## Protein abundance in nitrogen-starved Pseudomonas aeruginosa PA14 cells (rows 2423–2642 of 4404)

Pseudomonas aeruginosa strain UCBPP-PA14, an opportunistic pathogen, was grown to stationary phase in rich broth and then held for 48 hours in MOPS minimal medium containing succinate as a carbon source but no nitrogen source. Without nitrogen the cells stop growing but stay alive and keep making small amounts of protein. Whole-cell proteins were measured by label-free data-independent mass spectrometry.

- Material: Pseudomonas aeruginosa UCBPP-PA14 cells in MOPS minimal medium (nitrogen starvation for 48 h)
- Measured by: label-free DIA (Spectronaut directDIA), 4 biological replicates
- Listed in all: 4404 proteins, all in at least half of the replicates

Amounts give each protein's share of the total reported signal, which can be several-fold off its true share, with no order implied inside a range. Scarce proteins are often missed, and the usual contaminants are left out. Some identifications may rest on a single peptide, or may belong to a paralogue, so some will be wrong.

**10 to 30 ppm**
- ada – O6-methylguanine-DNA methyltransferase [A0A0H2ZAN4]
- allA – Ureidoglycolate lyase [Q02JZ7]
- aotM – Arginine/ornithine transport protein AotM [A0A0H2Z7L2]
- arnT – Undecaprenyl phosphate-alpha-4-amino-4-deoxy-L-arabinose arabinosyl transferase [Q02R27]
- aroK – Shikimate kinase [Q02EX8]
- aspP – ADP-ribose diphosphatase [A0A0H2ZI61]
- betT1 – Choline/carnitine/betaine transporter family protein [A0A0H2ZIB8]
- bfrG – Putative outer membrane ferric siderophore receptor [A0A0H2ZK72]
- bioB – Biotin synthase [Q02TR6]
- bphR – Putative transcriptional regulator [A0A0H2ZC03]
- braE – Branched-chain amino acid transport protein BraE [A0A0H2Z816]
- cadR – Putative transcriptional regulator CadR [A0A0H2ZEP1]
- cheD – Probable chemoreceptor glutamine deamidase CheD [A0A0H2ZJB1]
- cobB – NAD-dependent protein deacylase [A0A0H2Z827]
- cobT – Nicotinate-nucleotide--dimethylbenzimidazole phosphoribosyltransferase [Q02JC0]
- csaA – CsaA protein [A0A0H2ZDQ5]
- ctpH – Putative methyl-accepting chemotaxis transducer [A0A0H2ZAL1]
- cyaA – Adenylate cyclase [A0A0H2ZIZ7]
- dhT – Dihydropyrimidinase [A0A0H2ZKY9]
- dinG – ATP-dependent DNA helicase DinG [A0A0H2Z7S4]
- dipZ2 – Thiol:disulfide interchange protein DsbD [A0A0H2ZAE4]
- dnaE – DNA polymerase III subunit alpha [A0A0H2ZEI5]
- exbD – Putative biopolymer transport protein [A0A0H2ZD64]
- fixI – Putative cation-transporting P-type ATPase [A0A0H2Z8T0]
- flgG – Flagellar basal-body rod protein FlgG [A0A0H2Z825]
- flgH – Flagellar L-ring protein [Q02IQ0]
- fliO – Flagellar protein [A0A0H2Z916]
- folA – Dihydrofolate reductase [A0A0H2ZJZ7]
- gbcB – Glycine betaine monooxygenase reductase subunit [A0A0H2ZJB2]
- gluQ – Glutamyl-Q tRNA(Asp) synthetase [Q02FU9]
- hisE – Phosphoribosyl-ATP pyrophosphatase [Q02EV0]
- inaA – InaA protein [A0A0H2ZGM1]
- ispD – 2-C-methyl-D-erythritol 4-phosphate cytidylyltransferase [Q02RA5]
- ispE – 4-diphosphocytidyl-2-C-methyl-D-erythritol kinase [Q02G05]
- kefB – Glutathione-regulated potassium-efflux system protein KefB [A0A0H2Z8F7]
- lysR – Putative transcriptional regulator [A0A0H2ZGA9]
- metW – Putative methionine biosynthesis protein [A0A0H2ZL16]
- mexR – Multidrug resistance operon repressor MexR [A0A0H2ZL40]
- miaA – tRNA dimethylallyltransferase [Q02F73]
- mltD – Membrane-bound lytic murein transglycosylase D [A0A0H2Z9Q6]
- murI – Glutamate racemase [Q02G12]
- nhaB – Na(+)/H(+) antiporter NhaB [Q02KW3]
- nhaP2 – K(+)/H(+) antiporter NhaP2 [Q02EZ6]
- opdH – Probable porin [A0A0H2Z6S7]
- opmG – Putative outer membrane protein [A0A0H2ZIM3]
- PA14_00070 – D,D-heptose 1,7-bisphosphate phosphatase [A0A0H2ZK05]
- PA14_00750 – Putative aminopeptidase [A0A0H2ZJP6]
- PA14_00760 – Transmembrane protein [A0A0H2ZJ05]
- PA14_01810 – 2-oxoglutarate dioxygenase (ethylene-forming) [A0A0H2ZJ83]
- PA14_02130 – Uncharacterized protein PA14_02130 [Q02UQ8]
- PA14_02660 – Putative transcriptional regulator, LysR family [A0A0H2ZK16]
- PA14_02750 – Putative transcriptional regulator [A0A0H2ZKF8]
- PA14_02870 – Putative transcriptional regulator [A0A0H2ZK29]
- PA14_04020 – DUF6436 domain-containing protein [A0A0H2ZKU0]
- PA14_04220 – Putative binding protein component of ABC transporter [A0A0H2ZKV5]
- PA14_04590 – Phosphoesterase [A0A0H2ZKX9]
- PA14_04660 – Putative signal transduction histidine kinase [A0A0H2ZK04]
- PA14_04790 – Twin-arginine translocation pathway signal protein [A0A0H2ZL54]
- PA14_04820 – Putative transcriptional regulator, TetR family [A0A0H2ZK17]
- PA14_05130 – Putative YGGT family protein [A0A0H2ZKH5]
- PA14_05440 – Uncharacterized protein [A0A0H2ZL36]
- PA14_05850 – Putative transcriptional regulator, LysR family [A0A0H2ZKZ4]
- PA14_06460 – Putative hydrolase [A0A0H2ZLI0]
- PA14_06970 – Putative transcriptional regulator, Cro/CI family [A0A0H2ZLM3]
- PA14_07820 – Nitrogen regulation protein B [A0A0H2ZLB8]
- PA14_09660 – Putative AMP-binding enzyme [A0A0H2ZF57]
- PA14_09760 – Putative transcriptional regulator, GntR family [A0A0H2ZGC0]
- PA14_09780 – VOC family protein [A0A0H2ZF12]
- PA14_10010 – Putative transcriptional regulator [A0A0H2ZG50]
- PA14_10130 – Putative short-chain dehydrogenase [A0A0H2ZG49]
- PA14_11310 – Putative ABC transporter, ATP-binding protein [A0A0H2ZFV2]
- PA14_11960 – acidPPc domain-containing protein [A0A0H2ZFR0]
- PA14_12540 – Pseudouridine synthase [A0A0H2ZFF3]
- PA14_12630 – Putative ATP-dependent helicase [A0A0H2ZFN8]
- PA14_13650 – Putative sugar phosphatase [A0A0H2ZFF2]
- PA14_13690 – Putative methyltransferase [A0A0H2ZFG0]
- PA14_13950 – Uncharacterized protein [A0A0H2ZE83]
- PA14_14010 – Putative amino acid oxidase [A0A0H2ZE79]
- PA14_14020 – Putative ornithine cyclodeaminase [A0A0H2ZFD5]
- PA14_15210 – Putative transcriptional regulator, LysR family [A0A0H2ZF49]
- PA14_15360 – Uncharacterized protein [A0A0H2ZF48]
- PA14_15710 – DUF2239 family protein [A0A0H2ZEU9]
- PA14_16130 – Putative carnitine dehydratase [A0A0H2ZEZ5]
- PA14_16140 – DUF2170 family protein [A0A0H2ZF40]
- PA14_16790 – Putative transcriptional regulator, tetR family [A0A0H2ZEW6]
- PA14_16800 – Putative efflux transmembrane protein [A0A0H2ZEL2]
- PA14_18200 – Putative transcriptional regulator, LysR family [A0A0H2ZEC0]
- PA14_20600 – DUF3313 domain-containing protein [A0A0H2ZE34]
- PA14_20800 – Putative histidine-containing phosphotransfer (HPt) domain [A0A0H2ZE20]
- PA14_20840 – DUF2804 domain-containing protein [A0A0H2ZCT4]
- PA14_21120 – Secreted protein [A0A0H2ZDZ5]
- PA14_21860 – Sel1 repeat family protein [A0A0H2ZDZ1]
- PA14_22550 – HTH-type transcriptional repressor PA14_22550 [A0A0H2ZDG9]
- PA14_22640 – Putative transcriptional regulator, AraC family [A0A0H2ZDM6]
- PA14_22960 – Histidine kinase [A0A0H2ZCC2]
- PA14_23810 – Putative aspartate-semialdehyde dehydrogenase [A0A0H2ZDA7]
- PA14_24230 – Metallophos domain-containing protein [A0A0H2ZC17]
- PA14_24370 – Alpha/beta hydrolase [A0A0H2ZDD0]
- PA14_24420 – DUF58 domain-containing protein [A0A0H2ZDC5]
- PA14_25060 – F0F1-type ATP synthase subunit beta [A0A0H2ZD94]
- PA14_25620 – 23S rRNA accumulation protein YceD [A0A0H2ZCW3]
- PA14_26600 – Putative sigma-70 factor, ECF subfamily [A0A0H2ZCZ4]
- PA14_26610 – Anti-sigma factor SbrR [A0A0H2ZCX6]
- PA14_27450 – Putative universal stress protein [A0A0H2ZCU2]
- PA14_27840 – Azurin [A0A0H2ZCP6]
- PA14_27900 – Putative transcriptional regulator [A0A0H2ZCP4]
- PA14_28410 – Lipoprotein [A0A0H2ZCJ5]
- PA14_28820 – Tellurite resistance protein TerB [A0A0H2ZCG3]
- PA14_28880 – Uncharacterized protein [A0A0H2ZCF8]
- PA14_28895 – Protein kinase domain-containing protein [A0A0H2ZL96]
- PA14_29300 – Putative transcriptional regulator [A0A0H2ZB30]
- PA14_29690 – Patatin-like phospholipase family protein [A0A0H2ZAZ9]
- PA14_30390 – Putative sulphur reductase protein [A0A0H2ZC54]
- PA14_30700 – Histidine kinase [A0A0H2ZAT9]
- PA14_31750 – Putative acyltransferase [A0A0H2ZBV2]
- PA14_32770 – Secreted protein [A0A0H2ZBF0]
- PA14_32890 – Lipoprotein YgdI/YgdR-like SH3-like domain-containing protein [A0A0H2ZBD8]
- PA14_33080 – Protein HflC [A0A0H2ZBL1]
- PA14_34250 – Putative glycerophosphoryl diester phosphodiesterase [A0A0H2ZBC2]
- PA14_34500 – Putative ATP-binding component of ABC transporter [A0A0H2ZA13]
- PA14_34770 – Putative ABC transporter, periplasmic binding protein [A0A0H2Z9Z3]
- PA14_35210 – Putative transcriptional regulator, TetR family [A0A0H2ZB50]
- PA14_35470 – XRE family transcriptional regulator [A0A0H2Z9U3]
- PA14_36020 – Paraquat-inducible protein B [A0A0H2Z9Q1]
- PA14_36180 – Putative transcriptional regulator, LysR family [A0A0H2ZAU6]
- PA14_36250 – DUF1911 domain-containing protein [A0A0H2ZAU1]
- PA14_36410 – Yip1 domain-containing protein [A0A0H2ZAW4]
- PA14_36680 – Putative metal-dependent hydrolase [A0A0H2ZAS7]
- PA14_37210 – Putative hydro-lyase PA14_37210 [Q02LQ6]
- PA14_37470 – Putative flavin-dependent oxidoreductase [A0A0H2ZAM3]
- PA14_37510 – Methyltransf_25 domain-containing protein [A0A0H2Z9D8]
- PA14_38040 – Putative transcriptional regulator, AraC family [A0A0H2ZA95]
- PA14_39110 – Lipoprotein [A0A0H2Z925]
- PA14_39610 – YcaO domain-containing protein [A0A0H2ZA15]
- PA14_39660 – Methyltransf_25 domain-containing protein [A0A0H2ZA11]
- PA14_42830 – Transmembrane protein [A0A0H2Z950]
- PA14_42970 – Putative sigma-54 dependent transcriptional regulator [A0A0H2Z9C5]
- PA14_43610 – Putative AMP-binding protein [A0A0H2Z9H9]
- PA14_43670 – Histidine kinase [A0A0H2Z9H4]
- PA14_43720 – Putative transcriptional regulator [A0A0H2Z9E9]
- PA14_43740 – Putative 5-oxo-L-prolinase [A0A0H2Z9G9]
- PA14_44540 – HTH tetR-type domain-containing protein [A0A0H2Z994]
- PA14_44640 – PBPb domain-containing protein [A0A0H2Z8N9]
- PA14_45250 – Putative transcriptional regulator [A0A0H2Z7R4]
- PA14_45400 – Flg_hook domain-containing protein [A0A0H2Z7Q5]
- PA14_46030 – Putative chemotaxis transducer [A0A0H2Z8C4]
- PA14_46250 – Putative SAM-dependent methyltransferase [A0A0H2Z8V2]
- PA14_46290 – Putative transcriptional regulator, TetR family [A0A0H2Z8B5]
- PA14_46440 – Putative acetyltransferase [A0A0H2Z7I7]
- PA14_46900 – Sn-glycerol-3-phosphate transporter [A0A0H2Z8K3]
- PA14_48450 – Putative peptidyl-arginine deiminase [A0A0H2Z743]
- PA14_48590 – Methyltransf_25 domain-containing protein [A0A0H2Z7Y2]
- PA14_49690 – Probable oxidoreductase [A0A0H2Z7P0]
- PA14_50020 – Peptidase C39 domain-containing protein [A0A0H2Z6U5]
- PA14_51480 – HPt domain-containing protein [A0A0H2Z7J1]
- PA14_51600 – Uncharacterized protein [A0A0H2Z7S1]
- PA14_52000 – DUF2069 domain-containing protein [A0A0H2Z757]
- PA14_52010 – Bac_DnaA domain-containing protein [A0A0H2Z7F6]
- PA14_52070 – Probable transcriptional regulator [A0A0H2Z753]
- PA14_53900 – Probable helicase [A0A0H2Z6W4]
- PA14_54920 – Putative non-ribosomal peptide synthetase [A0A0H2Z6I6]
- PA14_57070 – DUF481 domain-containing protein [A0A0H2ZGF6]
- PA14_57630 – Putative transcriptional regulator, AraC family [A0A0H2ZFN0]
- PA14_58320 – Histidine kinase [A0A0H2ZGM8]
- PA14_58515 – Putative allophanate hydrolase subunit 2 [A0A0H2ZLK4]
- PA14_60560 – DksA C4-type domain-containing protein [A0A0H2ZHM4]
- PA14_60760 – HlyD_D23 domain-containing protein [A0A0H2ZGC9]
- PA14_60770 – Putative outer membrane protein [A0A0H2ZH83]
- PA14_61450 – Cupin fold metalloprotein WbuC cupin domain-containing protein [A0A0H2ZHL3]
- PA14_61990 – Chromosome partitioning protein ParA [A0A0H2ZHJ7]
- PA14_62370 – DUF4136 domain-containing protein [A0A0H2ZGS2]
- PA14_63240 – Putative transcriptional regulator [A0A0H2ZHV6]
- PA14_63370 – Putative glycine cleavage system H protein [A0A0H2ZHR9]
- PA14_63840 – Putative membrane protein [A0A0H2ZI22]
- PA14_63880 – Putative transcriptional regulator [A0A0H2ZHU9]
- PA14_64290 – Putative permease of ABC transporter [A0A0H2ZI13]
- PA14_64500 – Putative transcriptional regulator [A0A0H2ZI28]
- PA14_65380 – t(6)A37 threonylcarbamoyladenosine biosynthesis protein TsaE [A0A0H2ZIH8]
- PA14_66800 – GBBH-like_N domain-containing protein [A0A0H2ZIQ0]
- PA14_67030 – Putative amino acid ABC transporter, ATP-binding protein [A0A0H2ZHI2]
- PA14_67260 – Probable histidine/phenylalanine ammonia-lyase [A0A0H2ZIH7]
- PA14_67970 – Putative dehydrogenase [A0A0H2ZIL3]
- PA14_68080 – Putative amino acid ABC transporter, permease protein [A0A0H2ZIX7]
- PA14_69030 – Cell division protein ZapA [A0A0H2ZIU1]
- PA14_69330 – Small-conductance mechanosensitive channel [A0A0H2ZIV5]
- PA14_70770 – Putative metal ion transporter [A0A0H2ZJ73]
- PA14_72260 – Putative acetyltransferase [A0A0H2ZJJ1]
- PA14_72300 – Putative membrane protein [A0A0H2ZJR4]
- pabC – 4-amino-4-deoxychorismate lyase [A0A0H2ZCV9]
- pchF – Pyochelin synthetase PchF [A0A0H2ZGJ4]
- phaG – Uncharacterized protein [A0A0H2Z7R7]
- phnD – Binding protein component of ABC phosphonate transporter [A0A0H2ZDX5]
- phoA2 – Alkaline phosphatase L [Q02HI0]
- phr – Deoxyribodipyrimidine photolyase [A0A0H2ZHU8]
- piuB – Probable oxidoreductase [A0A0H2ZGW8]
- pmtA – Phospholipid methyltransferase [A0A0H2Z723]
- prtR – Transcriptional regulator PrtR [A0A0H2ZLU5]
- pvdE – Pyoverdine biosynthesis protein PvdE [A0A0H2ZBG6]
- rimO – Ribosomal protein uS12 methylthiotransferase RimO [Q02I76]
- rlmD – 23S rRNA (uracil(1939)-C(5))-methyltransferase RlmD [Q02I93]
- rtcR – Transcriptional regulatory protein RtcR [A0A0H2ZH72]
- ruvC – Crossover junction endodeoxyribonuclease RuvC [Q02IC7]
- sfsA – Sugar fermentation stimulation protein homolog [Q02FV2]
- tag – DNA-3-methyladenine glycosidase I [A0A0H2ZIW5]
- tatC – Sec-independent protein translocase protein TatC [A0A0H2ZIF4]
- thiL – Thiamine-monophosphate kinase [A0A0H2ZFU2]
- tpm – Thiopurine S-methyltransferase [Q02NZ5]
- trmB – tRNA (guanine-N(7)-)-methyltransferase [Q02U31]
- trmH – tRNA (cytidine(34)-2'-O)-methyltransferase [A0A0H2ZHL8]
- uraA – Uracil permease [A0A0H2ZGI9]
- wbpW – Mannose-1-phosphate guanylyltransferase [A0A0H2ZJN9]
- wspD – CheW domain protein [A0A0H2ZEQ5]
- xcpW – Type II secretion system protein J [A0A0H2ZC21]
- xseA – Exodeoxyribonuclease 7 large subunit [Q02RT0]
- yaiW – Putative outer membrane lipoprotein [A0A0H2ZCD5]
- ybiI – Putative Zinc-finger containing protein [A0A0H2ZHX7]
- yciV – Putative PHP domain protein [A0A0H2ZDN9]
- yjbN – tRNA-dihydrouridine(20/20a) synthase [A0A0H2ZCN5]
- ynfM – Putative MFS transporter [A0A0H2ZHG1]
- znuC – Zinc import ATP-binding protein ZnuC [Q02DK9]